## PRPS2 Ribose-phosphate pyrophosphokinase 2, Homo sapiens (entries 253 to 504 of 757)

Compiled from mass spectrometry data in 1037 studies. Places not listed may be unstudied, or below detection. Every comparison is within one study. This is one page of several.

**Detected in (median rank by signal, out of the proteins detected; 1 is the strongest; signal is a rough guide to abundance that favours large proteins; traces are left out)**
* AC16 cells: rank 1800 of 6500 (2 studies, 1600 to 2000)
* Hs 578T cells: rank 1600 of 5600 (2 studies, 1300 to 2000)
* low-density neutrophils: rank 1300 of 3200 (1 study)
* THP-1 macrophages: rank 1500 of 4900 (7 studies, 1000 to 3600)
* OECM-1 cells: rank 1800 of 6700 (1 study)
* lung: rank 2100 of 8800 (3 studies, 1300 to 2300)
* SET-2 cells: rank 1700 of 5900 (1 study)
* CD8+ T cell clones: rank 1200 of 2800 (1 study)
* granulosa cells: rank 1500 of 4600 (3 studies, 720 to 1600)
* prostate tumor orthograft (Homo sapiens with Mus musculus): rank 1200 of 3000 (1 study)
* Calu-3 cells (Homo sapiens with Severe acute respiratory syndrome coronavirus 2): rank 1900 of 7400 (4 studies, 600 to 2400)
* nasal secretions: rank 830 of 1400 (1 study)
* Huh7 xenograft tumor (Homo sapiens with Mus musculus): rank 1500 of 4400 (1 study)
* N/TERT keratinocytes: rank 1500 of 4700 (1 study)
* cancer cell lines: rank 1900 of 6900 (2 studies, 600 to 3100)
* TEX cells: rank 1800 of 6800 (1 study)
* HFE cells: rank 920 of 1700 (1 study)
* induced neurons: rank 2000 of 7600 (3 studies, 1700 to 6100)
* SK-N-BE(2)-C cells: rank 1500 of 4700 (1 study)
* BEAS-2B cells: rank 1600 of 5100 (2 studies, 1500 to 1700)
* MDA-MB-231 cells: rank 1500 of 4600 (34 studies, middle half 1300 to 2200)
* HepaRG cells: rank 1100 of 2400 (1 study)
* HGEK-16 gingival keratinocytes (Homo sapiens with Aggregatibacter actinomycetemcomitans): rank 1300 of 3300 (1 study)
* HGEK-16 gingival keratinocytes (Homo sapiens with Aggregatibacter aphrophilus): rank 1300 of 3300 (1 study)
* 786-O cells: rank 990 of 1900 (2 studies, 650 to 1300)
* stratum corneum: rank 1400 of 3500 (1 study)
* SNU-423 cells: rank 1900 of 6600 (1 study)
* bone marrow: rank 1400 of 3800 (2 studies, 750 to 2100)
* naive pluripotent stem cells: rank 1500 of 4300 (1 study)
* 293T cells (Homo sapiens with Severe acute respiratory syndrome coronavirus 2): rank 2000 of 7600 (1 study)
* HFFF-TERT fibroblasts (Homo sapiens with Vaccinia virus): rank 1900 of 6900 (2 studies, 1700 to 2200)
* MEL202 R625G-DEG cells: rank 2100 of 7900 (1 study)
* HFFF-TERT fibroblasts: rank 2000 of 6900 (2 studies, 1800 to 2100)
* SK-OV-3 cells: rank 1600 of 4400 (4 studies, 1200 to 2700)
* Mono-Mac-6 cells: rank 1800 of 6000 (1 study)
* embryo: rank 810 of 1200 (1 study)
* SCC13 cells: rank 1600 of 4400 (1 study)
* T cells: rank 1500 of 3900 (6 studies, 700 to 2100)
* anterior lens capsule: rank 1700 of 5500 (1 study)
* memory T cells: rank 1800 of 5500 (1 study)
* nasal mucosa: rank 1500 of 4000 (1 study)
* K029A cells: rank 1900 of 6600 (1 study)
* OVCAR-3 cells: rank 2200 of 8700 (2 studies, 910 to 3500)
* Caco-2 cells (Homo sapiens with Severe acute respiratory syndrome coronavirus 2): rank 1700 of 5100 (4 studies, 1100 to 2800)
* A549 cells (Homo sapiens with Influenza B virus): rank 1700 of 5300 (1 study)
* SKM-1 cells: rank 1900 of 6000 (1 study)
* NT2-D1 cells: rank 1700 of 4800 (1 study)
* SW480 and SW620 cells: rank 1500 of 3700 (1 study)
* THP-1 macrophages (Homo sapiens with Vaccinia virus): rank 2100 of 7200 (1 study)
* HaCaT cells (Homo sapiens with Human alphaherpesvirus 1): rank 1800 of 5800 (1 study)
* kidney tubulointerstitium: rank 2000 of 6800 (1 study)
* HUVEC: rank 1800 of 5400 (4 studies, 1200 to 2800)
* peripheral blood mononuclear cells: rank 1900 of 6100 (4 studies, 1500 to 2200)
* THP-1 cells: rank 1700 of 4800 (15 studies, middle half 1300 to 2100)
* PC-3 and PC-3M cells: rank 1200 of 2600 (1 study)
* colorectal cancer organoids: rank 1700 of 4600 (4 studies, 760 to 3100)
* chronic lymphocytic leukemia cells: rank 1500 of 3800 (3 studies, 1400 to 1600)
* neutrophils: rank 1400 of 3100 (4 studies, 1100 to 1900)
* H1299 cells: rank 2100 of 7300 (3 studies, 1700 to 2100)
* HepG2 cells: rank 2000 of 6700 (17 studies, middle half 1500 to 3000)
* diffuse intrinsic pontine glioma cells: rank 1400 of 3300 (1 study)
* A-498 cells: rank 1800 of 5300 (2 studies, 450 to 3100)
* PL45 cells: rank 1200 of 2500 (1 study)
* WM-266-4 cells: rank 1200 of 2500 (1 study)
* pancreatic stellate cells: rank 1600 of 4200 (1 study)
* mature monocyte-derived dendritic cells (Homo sapiens with human herpesvirus 1): rank 1500 of 3800 (1 study)
* RS4;11 cells: rank 1900 of 5800 (1 study)
* HGEK-16 gingival keratinocytes: rank 1400 of 3100 (1 study)
* U937 cells: rank 1800 of 5400 (6 studies, 1500 to 2300)
* dermal fibroblasts: rank 1800 of 5000 (7 studies, 1500 to 2900)
* bronchial epithelial cells: rank 1700 of 4600 (2 studies, 1200 to 2200)
* dental pulp stem cells: rank 1600 of 4400 (1 study)
* MCF10A cells: rank 1900 of 5600 (7 studies, 770 to 2700)
* SD-1 cells: rank 1900 of 5700 (1 study)
* umbilical vein endothelial cells: rank 1900 of 5600 (4 studies, 960 to 3400)
* 3D bone model: rank 1400 of 3300 (1 study)
* proximal tubular epithelial cells: rank 2000 of 6400 (1 study)
* 1321N1 cells: rank 2600 of 11000 (1 study)
* SK-N-BE(2) cells: rank 2000 of 6600 (2 studies, 480 to 3600)
* cholangiocytes: rank 2200 of 7500 (1 study)
* conventional CD4+ T cells: rank 1400 of 3000 (1 study)
* left ventricle: rank 2100 of 6700 (2 studies, 1400 to 2700)
* SK-MEL-2 cells: rank 2300 of 8000 (1 study)
* monocyte-derived mature dendritic cells (Homo sapiens with Human alphaherpesvirus 2): rank 1600 of 3900 (1 study)
* pancreas: rank 2000 of 6200 (3 studies, 1400 to 4200)
* SUM159PT cells: rank 1900 of 5600 (5 studies, 1400 to 3400)
* pancreatic tumor: rank 1800 of 5100 (4 studies, 1300 to 3700)
* pancreatic stroma: rank 1900 of 5300 (1 study)
* blood neutrophils: rank 1600 of 4100 (5 studies, 260 to 2600)
* OCI-AML5 cells: rank 1900 of 5900 (1 study)
* CD4+ CAR-T cells: rank 1800 of 5100 (1 study)
* liver: rank 1800 of 4800 (17 studies, middle half 1500 to 2000)
* cervical squamous cell carcinoma cells: rank 2000 of 6300 (1 study)
* cerebral organoids: rank 2100 of 6800 (5 studies, 1400 to 2600)
* intrahepatic cholangiocarcinoma cell lines: rank 1300 of 2700 (1 study)
* HFE145 cells: rank 1300 of 2400 (1 study)
* hepatocytes: rank 1600 of 3800 (6 studies, 1500 to 2500)
* thymus: rank 1400 of 3100 (1 study)
* LPS141 cells: rank 2400 of 8200 (1 study)
* induced regulatory T cells: rank 1500 of 3500 (1 study)
* 293T cells: rank 1900 of 5400 (2 studies, 1800 to 2000)
* bladder cancer cell lines: rank 1800 of 4900 (1 study)
* monocyte-derived mature dendritic cells: rank 1600 of 3900 (1 study)
* BxPC-3 cells: rank 1500 of 3400 (2 studies)
* PLB-985 cells: rank 2000 of 5900 (1 study)
* MM6 cells: rank 2000 of 5900 (1 study)
* Capan-2 cells: rank 1300 of 2400 (3 studies, 850 to 1500)
* SUIT-2 cells: rank 1200 of 2100 (1 study)
* A673 cells: rank 2000 of 5900 (2 studies, 1900 to 2100)
* differentiated neural progenitor cells: rank 2000 of 5900 (1 study)
* ABC-1 cells: rank 1500 of 3300 (1 study)
* iPSC-derived midbrain progenitor cells: rank 2100 of 6700 (1 study)
* gastric cancer cell lines: rank 2300 of 7500 (1 study)
* regulatory T cells: rank 1500 of 3100 (1 study)
* monocyte-derived mature dendritic cells (Homo sapiens with Human alphaherpesvirus 1): rank 1600 of 3900 (1 study)
* HK-2 cells: rank 1800 of 4600 (2 studies, 820 to 2800)
* HD-MB03 cells: rank 1700 of 4300 (2 studies, 1500 to 1900)
* SKOV3-IP1 cells: rank 2100 of 6300 (1 study)
* SK-MEL-28 cells: rank 2800 of 11000 (1 study)
* dermal lymphatic endothelial cells: rank 1800 of 4600 (1 study)
* CFPAC-1 cells: rank 1200 of 2100 (1 study)
* mature monocyte-derived dendritic cells (Homo sapiens with human herpesvirus 2): rank 1700 of 3800 (1 study)
* KGN cells: rank 1800 of 4600 (2 studies, 1200 to 2400)
* colorectal adenoma: rank 1900 of 5200 (2 studies, 1300 to 2600)
* retinal pigment epithelium: rank 2300 of 7100 (1 study)
* LNCaP cells: rank 2100 of 6100 (6 studies, 470 to 3700)
* ascending colon: rank 1300 of 2300 (1 study)
* HK-2 cells (Homo sapiens with Severe acute respiratory syndrome coronavirus 2): rank 1800 of 4300 (1 study)
* NB4 cells: rank 2100 of 6000 (1 study)
* iPS cells: rank 1700 of 3800 (4 studies, 750 to 2200)
* BLM cells: rank 2400 of 7700 (1 study)
* SK-HEP-1 cells: rank 1700 of 3600 (1 study)
* pancreatic neuroendocrine neoplasm: rank 2300 of 7000 (1 study)
* AML cells: rank 2100 of 5700 (3 studies, 860 to 2300)
* pancreatic β-like cell spheroids: rank 1300 of 2400 (1 study)
* paraganglioma: rank 1600 of 3500 (1 study)
* adipose tissue mast cells: rank 1500 of 3000 (1 study)
* Calu-3 cells: rank 2400 of 7400 (2 studies)
* KM12SM cells: rank 2300 of 6700 (1 study)
* RT-112 cells: rank 1400 of 2600 (2 studies)
* fibroblasts: rank 2300 of 6800 (5 studies, 1700 to 3700)
* kidney: rank 1700 of 3600 (2 studies, 1400 to 1900)
* tumor interstitial fluid: rank 1300 of 2200 (1 study)
* CD34+ bone marrow cells: rank 1800 of 4100 (1 study)
* Hs 766T cells: rank 1400 of 2400 (2 studies, 1100 to 1600)
* iPSC-derived macrophages: rank 2000 of 5300 (3 studies, 1600 to 2000)
* SaOS-2 cells: rank 2100 of 5400 (2 studies, 2000 to 2100)
* activated CD4+ T cells: rank 1600 of 3400 (1 study)
* AML blasts: rank 2100 of 5800 (2 studies, 1400 to 2900)
* OCI-AML2 cells: rank 2000 of 5200 (2 studies, 1800 to 2200)
* Caco-2 cells: rank 1900 of 4500 (7 studies, 410 to 4100)
* DU145 cells: rank 2200 of 6200 (2 studies, 1700 to 2700)
* glioblastoma cells: rank 2300 of 6800 (4 studies, 540 to 3500)
* breast: rank 2300 of 6600 (2 studies, 1500 to 3100)
* MD55A3 cells: rank 2500 of 7700 (1 study)
* KM12C cells: rank 2400 of 6800 (1 study)
* HSMM-C3 cells: rank 1800 of 4100 (1 study)
* aortic endothelial cells: rank 1800 of 3700 (1 study)
* embryonic stem cells: rank 2400 of 7200 (5 studies, 2000 to 4400)
* mature monocyte-derived dendritic cells: rank 1800 of 3800 (1 study)
* KG-1 cells: rank 2200 of 6000 (1 study)
* Flp-In 293 cells: rank 2500 of 7700 (1 study)
* medulloblastoma: rank 2500 of 7200 (1 study)
* mesangial cells: rank 2400 of 6800 (1 study)
* lung microvascular endothelial cells: rank 2000 of 4600 (1 study)
* BJ fibroblasts: rank 1500 of 2500 (1 study)
* Expi293F cells: rank 1700 of 3400 (1 study)
* hTERT RPE-1 cells: rank 2500 of 7100 (3 studies, 1300 to 2800)
* NLF cells: rank 1700 of 3600 (1 study)
* placenta barrier model: rank 2500 of 7000 (1 study)
* patient-derived tumoroids: rank 2400 of 6600 (1 study)
* iPSC-derived cardiomyocytes: rank 2400 of 6500 (3 studies, 630 to 3800)
* adipose-derived stem cells: rank 1600 of 3100 (1 study)
* CD8+ CAR-T cells: rank 2300 of 6400 (1 study)
* CD3+ T cells: rank 1600 of 3100 (1 study)
* cultured breast cell line: rank 2500 of 6900 (1 study)
* bone marrow plasma cells: rank 2300 of 5900 (1 study)
* urine: rank 1400 of 2300 (1 study)
* H226 cells: rank 1700 of 3100 (1 study)
* jejunal mucosa: rank 2400 of 6400 (1 study)
* OCI cells: rank 1600 of 2900 (1 study)
* SeAx cells: rank 1800 of 3500 (1 study)
* KBM-7 cells: rank 2600 of 7500 (1 study)
* bile duct: rank 2000 of 4600 (1 study)
* MUTZ-3 cells: rank 1900 of 4200 (1 study)
* skin mast cells: rank 1600 of 2900 (1 study)
* monocytes (Homo sapiens with Zika virus): rank 1600 of 2800 (1 study)
* HEL92.1.7 cells: rank 2300 of 5800 (1 study)
* NBL-S cells: rank 1900 of 3900 (1 study)
* H4 cells: rank 2200 of 5100 (1 study)
* MKN45 cells: rank 1500 of 2400 (1 study)
* HPAC cells: rank 1500 of 2400 (3 studies, 1400 to 1500)
* OV231 cells: rank 2600 of 7200 (1 study)
* uterine fluid: rank 1500 of 2400 (1 study)
* cortical organoids: rank 2100 of 4800 (3 studies, 2100 to 2600)
* iPSC-derived myoblasts: rank 2300 of 5700 (1 study)
* Kasumi-1 cells: rank 2100 of 4500 (3 studies, 1200 to 2800)
* KYSE-270 cells: rank 2800 of 8300 (1 study)
* PEO1 cells: rank 2500 of 6300 (1 study)
* glioblastoma primary cells: rank 1700 of 3200 (1 study)
* CD4+CCR6+ T cells: rank 2200 of 5000 (1 study)
* U2OS cells: rank 2300 of 5400 (15 studies, middle half 1500 to 3100)
* lung tumor: rank 2200 of 4700 (5 studies, 1000 to 3900)
* H4 neuroglioma cells: rank 1900 of 3500 (1 study)
* trophoblast stem cells: rank 2100 of 4400 (1 study)
* ERα-CALUX cells: rank 2200 of 4700 (1 study)
* mammary epithelial and breast cancer cell lines: rank 2100 of 4300 (1 study)
* bone marrow leukemic blasts: rank 1500 of 2200 (1 study)
* OVSAHO cells: rank 2200 of 5000 (1 study)
* HUVEC-CS cells: rank 2500 of 5900 (1 study)
* limbal epithelial stem cells: rank 2000 of 4100 (1 study)
* OKF6/TERT1 cells: rank 2000 of 4100 (1 study)
* neural progenitor cells: rank 2600 of 6500 (4 studies, 980 to 5200)
* aortic valve: rank 2000 of 3800 (1 study)
* ACH-3P cells: rank 1600 of 2600 (1 study)
* THP-1 cells (Homo sapiens with Semliki Forest virus): rank 2200 of 4900 (1 study)
* OVCAR-8 cells: rank 2500 of 6300 (2 studies, 2100 to 3000)
* exocrine pancreas: rank 2400 of 5800 (2 studies, 2300 to 2600)
* UT-7 cells: rank 2500 of 5900 (1 study)
* AC16 cells (Homo sapiens with Severe acute respiratory syndrome coronavirus 2): rank 2100 of 4400 (1 study)
* meibomian gland carcinoma cells: rank 2000 of 3800 (1 study)
* HFFF-TERT fibroblasts (Homo sapiens with Human betaherpesvirus 5): rank 2700 of 7000 (2 studies, 1300 to 4100)
* HEK293 Flp-In cells: rank 3000 of 8400 (1 study)
* PANC-1 and stellate cell co-culture: rank 1500 of 2200 (1 study)
* 22Rv1 cells: rank 2400 of 5200 (7 studies, 390 to 3400)
* KMS-34 cells: rank 2200 of 4700 (1 study)
* A549 cells (Homo sapiens with Human adenovirus C serotype 5): rank 2500 of 5600 (1 study)
* HEK293A cells: rank 2200 of 4400 (1 study)
* Hep3B2.1-7 cells: rank 2700 of 6600 (1 study)
* Ewing sarcoma xenograft tumors (Homo sapiens with Mus musculus): rank 2500 of 5600 (1 study)
* HCT-15 cells: rank 2500 of 5900 (2 studies, 710 to 4400)
* hepatocyte spheroids: rank 1900 of 3200 (1 study)
* tumor: rank 2600 of 6200 (1 study)
* monocytes: rank 1900 of 3400 (2 studies, 1600 to 2300)
* thoracic aorta: rank 2800 of 6800 (1 study)
* MRC-5 cells (Homo sapiens with Simian adenovirus Y25 with Severe acute respiratory syndrome coronavirus 2): rank 2600 of 5900 (1 study)
* pheochromocytoma cells: rank 2000 of 3600 (1 study)
* telencephalic organoids: rank 2600 of 5900 (1 study)
* OCI-AML3 cells: rank 2200 of 4300 (3 studies, 2000 to 2200)
* UM-UC-3 cells: rank 2400 of 5200 (1 study)
* cardiac organoids: rank 2800 of 6600 (1 study)
* SCaBER cells: rank 2500 of 5400 (1 study)
* MRC-5 cells: rank 2600 of 5900 (1 study)
* neural stem cells: rank 3100 of 8400 (2 studies, 2300 to 4000)
* adrenal gland: rank 2700 of 6300 (3 studies, 1100 to 3000)
* T-REx-293 cells: rank 2500 of 5200 (1 study)
* 1BR3-hTERT cells: rank 3000 of 7400 (1 study)
* mammary xenograft tumor (Homo sapiens with Mus musculus): rank 3100 of 8300 (1 study)
* jejunal enterocytes: rank 2700 of 6200 (1 study)
* SK-MEL-239 cells: rank 2400 of 4700 (1 study)
* trophectoderm stem cells: rank 1900 of 3000 (1 study)
* teratoma: rank 2000 of 3400 (1 study)